== Prkar2a – cAMP-dependent protein kinase type II-alpha regulatory subunit, Rattus norvegicus ==

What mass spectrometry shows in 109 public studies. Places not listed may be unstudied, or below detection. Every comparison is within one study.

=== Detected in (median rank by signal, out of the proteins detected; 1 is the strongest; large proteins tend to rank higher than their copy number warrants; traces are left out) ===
• medial prefrontal cortex  #340 of 4500 (1 study)
• urine  #260 of 1900 (1 study)
• neurointermediate lobe of pituitary  #530 of 7400 (2 studies, 450 to 610)
• plantaris muscle  #230 of 1100 (1 study)
• cultured neuronal cells  #540 of 6300 (1 study)
• left ventricle  #520 of 5400 (1 study)
• lateral septum  #440 of 3800 (1 study)
• medial amygdala  #490 of 4500 (1 study)
• right atrium  #570 of 5700 (1 study)
• left atrium  #580 of 5600 (1 study)
• right ventricle  #570 of 5300 (1 study)
• PC12 cells  #480 of 3600 (3 studies, 410 to 1100)
• muscle  #310 of 1400 (1 study)
• visual cortex  #360 of 1900 (1 study)
• retina  #210 of 520 (2 studies, 140 to 270)
• frontal cortex  #690 of 5800 (2 studies, 660 to 720)
• heart left ventricle  #540 of 3300 (4 studies, 270 to 1000)
• nucleus accumbens  #760 of 5900 (2 studies, 560 to 970)
• Sertoli cells  #700 of 4400 (1 study)
• cortical neurons  #640 of 3300 (2 studies, 540 to 740)
• heart ventricle  #530 of 2100 (1 study)
• lung  #840 of 5100 (3 studies, 480 to 900)
• atrial cardiomyocytes  #790 of 4400 (1 study)
• gastrocnemius muscle  #240 of 400 (1 study)
• RCS cells  #700 of 3400 (1 study)
• heart  #690 of 3100 (12 studies, middle half 640 to 820)
• hippocampus  #820 of 4200 (10 studies, middle half 680 to 1100)
• spinal cord  #950 of 5500 (4 studies, 800 to 1600)
• submandibular gland  #880 of 4700 (1 study)
• brain  #750 of 3200 (9 studies, middle half 620 to 960)
• skeletal muscle  #680 of 2600 (2 studies, 470 to 890)
• INS-1 cells  #960 of 5000 (1 study)
• kidney tubules  #1000 of 5900 (1 study)
• spinal dorsal horn  #560 of 1700 (1 study)
• neocortex  #800 of 3300 (1 study)
• spermatids  #910 of 4200 (1 study)
• cardiomyocytes  #890 of 4000 (3 studies, 560 to 1400)
• testis  #770 of 3000 (4 studies, 470 to 1200)
• bone marrow mesenchymal stromal cells  #1200 of 7300 (1 study)
• colon  #620 of 1800 (1 study)
• cerebellum molecular layer  #1100 of 5100 (1 study)
• glomerulus  #1200 of 6200 (1 study)
• INS-1 832/13 cells  #860 of 3200 (1 study)
• oligodendrocyte precursor cells  #880 of 3400 (1 study)
• kidney  #970 of 4000 (6 studies, 730 to 1500)
• spermatocytes  #1000 of 4300 (1 study)
• astrocytes  #950 of 3700 (1 study)
• tibialis anterior muscle  #400 of 640 (1 study)
• cerebellar white matter  #1100 of 4900 (1 study)
• cardiomyocyte-neuron co-culture  #800 of 2500 (1 study)
• ependymal cells  #590 of 1100 (1 study)
• cerebral cortex  #1200 of 3900 (1 study)
• INS-1E cells  #1500 of 6300 (2 studies, 990 to 2100)
• R28 cells  #1300 of 4200 (1 study)
• liver  #1100 of 3300 (13 studies, middle half 940 to 1300)
• NR8383 cells  #1200 of 3700 (2 studies, 900 to 1600)
• spleen  #1100 of 2600 (1 study)
• prostate  #1400 of 3900 (1 study)
• primitive heart tube  #2100 of 7100 (1 study)
• ovary  #1300 of 2400 (1 study)
• cardiac fibroblasts  #1500 of 2800 (1 study)
• heart primordium  #2500 of 7200 (1 study)
• trigeminal ganglion  #2500 of 4800 (1 study)
• thymus  #2400 of 3800 (1 study)

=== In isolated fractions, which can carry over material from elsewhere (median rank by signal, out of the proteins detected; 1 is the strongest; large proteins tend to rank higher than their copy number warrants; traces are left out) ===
• prefrontal cortex, synaptosomes  #170 of 1800 (1 study)
• prefrontal cortex, non-synaptic mitochondria  #200 of 960 (1 study)
• cultured neurons, membranes  #320 of 2300 (1 study)
• cultured neuronal cells, culture medium  #390 of 2900 (1 study)
• frontal cortex, synaptosomes  #650 of 6700 (1 study)
• prefrontal cortex, synaptosol  #230 of 850 (1 study)
• spermatids, manchette  #330 of 1700 (1 study)
• PC12 cells, culture medium  #460 of 1900 (1 study)
• hippocampus, synaptoneurosomes  #680 of 3800 (1 study)
• hippocampus, synaptosomes  #550 of 2100 (1 study)
• striatum, membranes  #660 of 2400 (1 study)
• INS-1E cells, nucleus  #1400 of 9300 (1 study)
• INS-1E cells, membranes  #1900 of 9300 (1 study)
• INS-1E cells, cytoplasm  #1800 of 6800 (1 study)

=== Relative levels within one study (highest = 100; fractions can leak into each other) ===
• skeletal muscle 100, brain 95, lung 91, testis 72, down to spleen 24
• fractions of INS-1E cells: nucleus 100, cytoplasm 52, membranes 50, whole 48

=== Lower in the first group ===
• 3 days of differentiation vs undifferentiated myoblasts, in membrane-enriched fraction of rat L6 myoblast cell line differentiated into myotubes: 1.4x (n=3)
• morphine (10 mg/kg daily, 10 days) vs saline control, in liver microsomal fraction of adult male Wistar rats: 1.8x (n=3)
• Tbx18 transduction vs GFP transduction, in neonatal rat ventricular myocytes in culture: 1.4x (n=5)

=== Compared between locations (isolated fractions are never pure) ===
• synaptic vesicle fraction vs synaptosome fraction, in Rattus norvegicus brain: 13x lower (n=3)
• brain vs liver, in Rattus norvegicus: 1.5x higher (n=3)
• nucleus vs total lysate, in Rattus norvegicus INS-1E cells: 2x higher (n=3)
• liver vs brain, in Rattus norvegicus: 2.4x lower (n=8, technical repeats)
• skeletal muscle vs liver, both fresh frozen, in Rattus norvegicus: 3.3x higher (n=4)
• skeletal muscle vs heart, in Rattus norvegicus: 2.1x higher (n=8, technical repeats)
• testis vs liver, both fresh frozen, in Rattus norvegicus: 2.4x higher (n=4)

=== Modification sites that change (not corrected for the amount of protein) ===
• S97 phosphorylation (P12368): hyperosmotic stress vs untreated, in differentiated rat L6 myotubes: 2x lower (n=3)